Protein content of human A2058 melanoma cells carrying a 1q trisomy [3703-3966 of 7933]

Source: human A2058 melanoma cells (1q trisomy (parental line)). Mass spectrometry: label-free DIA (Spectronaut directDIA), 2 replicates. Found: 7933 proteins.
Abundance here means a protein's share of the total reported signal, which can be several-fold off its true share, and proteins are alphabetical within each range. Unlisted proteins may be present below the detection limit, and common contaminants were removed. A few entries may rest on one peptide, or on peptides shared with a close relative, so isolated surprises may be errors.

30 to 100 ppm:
Symbol,Description
ABL2,Tyrosine-protein kinase ABL2
ACSS1,"Acetyl-coenzyme A synthetase 2-like, mitochondrial"
ACTR10,Actin-related protein 10
ADPGK,ADP-dependent glucokinase
AFG2B,ATPase family gene 2 protein homolog B
AGL,Glycogen debranching enzyme
AGO2,Protein argonaute-2
AGTRAP,Type-1 angiotensin II receptor-associated protein
AHCYL2,Adenosylhomocysteinase 3
ALDH1A2,Retinal dehydrogenase 2
ALDH1A3,Retinaldehyde dehydrogenase 3
ANKMY2,Ankyrin repeat and MYND domain-containing protein 2
AP1S2,AP-1 complex subunit sigma-2
APOBEC3B,DNA dC->dU-editing enzyme APOBEC-3B
ASCC1,Activating signal cointegrator 1 complex subunit 1
ASH2L,Set1/Ash2 histone methyltransferase complex subunit ASH2
ATP6V0A2,V-type proton ATPase 116 kDa subunit a 2
ATP7A,Copper-transporting ATPase 1
ATPAF2,ATP synthase mitochondrial F1 complex assembly factor 2
AURKB,Aurora kinase B
B4GAT1,"Beta-1,4-glucuronyltransferase 1"
BECN1,Beclin-1
BET1L,BET1-like protein
C19orf47,Uncharacterized protein C19orf47
C5orf22,UPF0489 protein C5orf22
CAP2,Adenylyl cyclase-associated protein 2
CASKIN2,Caskin-2
CASP2,Caspase-2
CCDC93,Coiled-coil domain-containing protein 93
CCDC97,Coiled-coil domain-containing protein 97
CCM2,Cerebral cavernous malformations 2 protein
CD55,Complement decay-accelerating factor
CD99,CD99 antigen
CDC26,Anaphase-promoting complex subunit CDC26
CDIPT,CDP-diacylglycerol--inositol 3-phosphatidyltransferase
CDK16,Cyclin-dependent kinase 16
CDKAL1,Threonylcarbamoyladenosine tRNA methylthiotransferase
CDKN2AIP,CDKN2A-interacting protein
CDS2,Phosphatidate cytidylyltransferase 2
CFDP1,Craniofacial development protein 1
CHD8,Chromodomain-helicase-DNA-binding protein 8
CHMP2B,Charged multivesicular body protein 2b
CKAP2,Cytoskeleton-associated protein 2
CKMT1A,"Creatine kinase U-type, mitochondrial"
CLP1,Polyribonucleotide 5'-hydroxyl-kinase Clp1
CMTR1,Cap-specific mRNA (nucleoside-2'-O-)-methyltransferase 1
COMMD1,COMM domain-containing protein 1
COMMD10,COMM domain-containing protein 10
COX19,Cytochrome c oxidase assembly protein COX19
CRELD2,Protein disulfide isomerase CRELD2
CRYZL1,Quinone oxidoreductase-like protein 1
CSRP2,Cysteine and glycine-rich protein 2
CTDP1,RNA polymerase II subunit A C-terminal domain phosphatase
CTPS2,CTP synthase 2
CWF19L2,CWF19-like protein 2
DBT,"Lipoamide acyltransferase component of branched-chain alpha-keto acid dehydrogenase complex, mitochondrial"
DCAF8,DDB1- and CUL4-associated factor 8
DDX28,Probable ATP-dependent RNA helicase DDX28
DEGS1,Sphingolipid delta(4)-desaturase DES1
DENND4C,DENN domain-containing protein 4C
DHX29,ATP-dependent RNA helicase DHX29
DMXL2,DmX-like protein 2
DNAH8,Dynein axonemal heavy chain 8
DPY19L4,Probable C-mannosyltransferase DPY19L4
EED,Polycomb protein EED
EHHADH,Peroxisomal bifunctional enzyme
EIF2AK4,eIF-2-alpha kinase GCN2
EML3,Echinoderm microtubule-associated protein-like 3
ENDOD1,Endonuclease domain-containing 1 protein
ERCC2,General transcription and DNA repair factor IIH helicase subunit XPD
ERF,ETS domain-containing transcription factor ERF
EXD2,Exonuclease 3'-5' domain-containing protein 2
EXOC1,Exocyst complex component 1
EXOC5,Exocyst complex component 5
EXOSC7,Exosome complex component RRP42
FAM133B,Protein FAM133B
FAM20B,Glycosaminoglycan xylosylkinase
FBN2,Fibrillin-2
FMNL1,Formin-like protein 1
FNDC3B,Fibronectin type III domain-containing protein 3B
FOCAD,Focadhesin
FRMD6,FERM domain-containing protein 6
FUNDC2,FUN14 domain-containing protein 2
FXN,"Frataxin, mitochondrial"
GALNT1,Polypeptide N-acetylgalactosaminyltransferase 1
GDPD1,Lysophospholipase D GDPD1
GGA3,ADP-ribosylation factor-binding protein GGA3
GINS3,DNA replication complex GINS protein PSF3
GINS4,DNA replication complex GINS protein SLD5
GLMN,Glomulin
GLRX,Glutaredoxin-1
GLTP,Glycolipid transfer protein
GMNN,Geminin
GNG5,Guanine nucleotide-binding protein G(I)/G(S)/G(O) subunit gamma-5
GOLM1,Golgi membrane protein 1
GOPC,Golgi-associated PDZ and coiled-coil motif-containing protein
GPALPP1,GPALPP motifs-containing protein 1
GPN1,GPN-loop GTPase 1
GRAMD1B,Protein Aster-B
GRK2,Beta-adrenergic receptor kinase 1
H3C1,Histone H3.1
HABP2,Factor VII-activating protease
HMGN1,Non-histone chromosomal protein HMG-14
HNMT,Histamine N-methyltransferase
HS1BP3,HCLS1-binding protein 3
HTATIP2,Protein HTATIP2
IFRD1,Interferon-related developmental regulator 1
INTS5,Integrator complex subunit 5
INTS9,Integrator complex subunit 9
ITCH,E3 ubiquitin-protein ligase Itchy homolog
ITSN2,Intersectin-2
KAT7,Histone acetyltransferase KAT7
KCNJ8,ATP-sensitive inward rectifier potassium channel 8
KIF23,Kinesin-like protein KIF23
KIFC1,Kinesin-like protein KIFC1
KIN,DNA/RNA-binding protein KIN17
KNOP1,Lysine-rich nucleolar protein 1
L3HYPDH,Trans-3-hydroxy-L-proline dehydratase
LAMTOR2,Ragulator complex protein LAMTOR2
LIMD1,LIM domain-containing protein 1
LIN7A,Protein lin-7 homolog A
LLGL1,Lethal(2) giant larvae protein homolog 1
LRCH1,Leucine-rich repeat and calponin homology domain-containing protein 1
LRRC57,Leucine-rich repeat-containing protein 57
LRSAM1,E3 ubiquitin-protein ligase LRSAM1
MAEA,E3 ubiquitin-protein transferase MAEA
MAP2K6,Dual specificity mitogen-activated protein kinase kinase 6
MDK,Midkine
MED14,Mediator of RNA polymerase II transcription subunit 14
MFN1,Mitofusin-1
MINDY3,Ubiquitin carboxyl-terminal hydrolase MINDY-3
MORC3,MORC family CW-type zinc finger protein 3
MRGBP,MRG/MORF4L-binding protein
MRPS25,Small ribosomal subunit protein mS25
MTMR2,"Phosphatidylinositol-3,5-bisphosphate 3-phosphatase MTMR2"
NAB2,NGFI-A-binding protein 2
NCOA5,Nuclear receptor coactivator 5
NDFIP2,NEDD4 family-interacting protein 2
NDUFA6,NADH dehydrogenase [ubiquinone] 1 alpha subcomplex subunit 6
NDUFAF7,"Protein arginine methyltransferase NDUFAF7, mitochondrial"
NECTIN2,Nectin-2
NFATC2IP,NFATC2-interacting protein
NISCH,Nischarin
NSDHL,"Sterol-4-alpha-carboxylate 3-dehydrogenase, decarboxylating"
NSUN5,28S rRNA (cytosine-C(5))-methyltransferase
NT5C3A,Cytosolic 5'-nucleotidase 3A
OGA,Protein O-GlcNAcase
PACSIN3,Protein kinase C and casein kinase substrate in neurons protein 3
PALS1,Protein PALS1
PCYT2,Ethanolamine-phosphate cytidylyltransferase
PDLIM2,PDZ and LIM domain protein 2
PDP2,"[Pyruvate dehydrogenase [acetyl-transferring]]-phosphatase 2, mitochondrial"
PDPK1,3-phosphoinositide-dependent protein kinase 1
PHF23,PHD finger protein 23
PHLDA2,Pleckstrin homology-like domain family A member 2
PHLDB1,Pleckstrin homology-like domain family B member 1
PIGBOS1,Protein PIGBOS1
PIK3C2A,Phosphatidylinositol 4-phosphate 3-kinase C2 domain-containing subunit alpha
PIP4K2B,Phosphatidylinositol 5-phosphate 4-kinase type-2 beta
PLEKHF2,Pleckstrin homology domain-containing family F member 2
PNKD,Probable thioesterase PNKD
POLR2G,DNA-directed RNA polymerase II subunit RPB7
PPIE,Peptidyl-prolyl cis-trans isomerase E
PPM1F,Protein phosphatase 1F
PPP2R5D,Serine/threonine-protein phosphatase 2A 56 kDa regulatory subunit delta isoform
PPP2R5E,Serine/threonine-protein phosphatase 2A 56 kDa regulatory subunit epsilon isoform
PRKRIP1,PRKR-interacting protein 1
PSEN1,Presenilin-1
PTCD1,"Pentatricopeptide repeat-containing protein 1, mitochondrial"
PTDSS2,Phosphatidylserine synthase 2
PTPN12,Tyrosine-protein phosphatase non-receptor type 12
PVR,Poliovirus receptor
PYCARD,Apoptosis-associated speck-like protein containing a CARD
QPCT,Glutaminyl-peptide cyclotransferase
QPCTL,Glutaminyl-peptide cyclotransferase-like protein
QTRT2,Queuine tRNA-ribosyltransferase accessory subunit 2
RAB4B,Ras-related protein Rab-4B
RABEP1,Rab GTPase-binding effector protein 1
RABEP2,Rab GTPase-binding effector protein 2
RABL3,Rab-like protein 3
RAD9A,Cell cycle checkpoint control protein RAD9A
RASGRP2,RAS guanyl-releasing protein 2
RAVER1,Ribonucleoprotein PTB-binding 1
RBFOX2,RNA binding protein fox-1 homolog 2
RBM27,RNA-binding protein 27
RBMS2,"RNA-binding motif, single-stranded-interacting protein 2"
RBPMS,RNA-binding protein with multiple splicing
RDH13,Retinol dehydrogenase 13
RHOT1,Mitochondrial Rho GTPase 1
RHPN2,Rhophilin-2
RNF214,RING finger protein 214
RPRD2,Regulation of nuclear pre-mRNA domain-containing protein 2
RPS6KA1,Ribosomal protein S6 kinase alpha-1
RSRC2,Arginine/serine-rich coiled-coil protein 2
RTL8A,Retrotransposon Gag-like protein 8A
SCYL2,SCY1-like protein 2
SENP8,Sentrin-specific protease 8
SERF2,Small EDRK-rich factor 2
SERINC1,Serine incorporator 1
SERPINF1,Pigment epithelium-derived factor
SFT2D2,Vesicle transport protein SFT2B
SH3BP1,SH3 domain-binding protein 1
SIDT2,SID1 transmembrane family member 2
SLC35E1,Solute carrier family 35 member E1
SLC39A10,Zinc transporter ZIP10
SMAD1/SMAD5,Mothers against decapentaplegic homolog 1
SMG9,Nonsense-mediated mRNA decay factor SMG9
SMNDC1,Survival of motor neuron-related-splicing factor 30
SMYD5,Protein-lysine N-trimethyltransferase SMYD5
SNF8,Vacuolar-sorting protein SNF8
SOD2,"Superoxide dismutase [Mn], mitochondrial"
SOWAHC,Ankyrin repeat domain-containing protein SOWAHC
SOX9,Transcription factor SOX-9
SPOUT1,28S rRNA (uridine-N(3))-methyltransferase
STK38,Serine/threonine-protein kinase 38
STRIP2,Striatin-interacting protein 2
STX4,Syntaxin-4
STXBP2,Syntaxin-binding protein 2
SULT1A1,Sulfotransferase 1A1
SURF1,Surfeit locus protein 1
SZRD1,SUZ RNA-binding domain-containing
TACO1,Translational activator of cytochrome c oxidase 1
TARBP1,tRNA (guanosine(18)-2'-O)-methyltransferase TARBP1
TATDN1,Deoxyribonuclease TATDN1
TBC1D10B,TBC1 domain family member 10B
TELO2,Telomere length regulation protein TEL2 homolog
TENM3,Teneurin-3
TFIP11,Tuftelin-interacting protein 11
THBS2,Thrombospondin-2
THTPA,Thiamine-triphosphatase
TIMM17B,Mitochondrial import inner membrane translocase subunit Tim17-B
TM7SF2,Delta(14)-sterol reductase TM7SF2
TM9SF1,Transmembrane 9 superfamily member 1
TMEM256,Transmembrane protein 256
TMEM30B,Cell cycle control protein 50B
TMEM65,Transmembrane protein 65
TMTC3,Protein O-mannosyl-transferase TMTC3
TRABD,TraB domain-containing protein
TRIM56,E3 ubiquitin-protein ligase TRIM56
TRIP4,Activating signal cointegrator 1
TRMT1,tRNA (guanine(26)-N(2))-dimethyltransferase
TRMT61A,tRNA (adenine(58)-N(1))-methyltransferase catalytic subunit TRMT61A
TRPV2,Transient receptor potential cation channel subfamily V member 2
TRUB1,Pseudouridylate synthase TRUB1
TSC22D1,TSC22 domain family protein 1
TSC22D2,TSC22 domain family protein 2
TTI2,TELO2-interacting protein 2
UBE2D1/UBE2D4,Ubiquitin-conjugating enzyme E2 D1
UBE2L6,Ubiquitin/ISG15-conjugating enzyme E2 L6
UBL3,Ubiquitin-like protein 3
UBQLN2,Ubiquilin-2
USP1,Ubiquitin carboxyl-terminal hydrolase 1
VPS26C,Vacuolar protein sorting-associated protein 26C
VPS33A,Vacuolar protein sorting-associated protein 33A
WDR4,tRNA (guanine-N(7)-)-methyltransferase non-catalytic subunit WDR4
WLS,Protein wntless homolog
WTAP,Pre-mRNA-splicing regulator WTAP
WWC2,Protein WWC2
XXYLT1,Xyloside xylosyltransferase 1
YAP1,Transcriptional coactivator YAP1
YJU2,Splicing factor YJU2
ZDHHC5,Palmitoyltransferase ZDHHC5
ZFYVE19,Abscission/NoCut checkpoint regulator
ZNF638,Zinc finger protein 638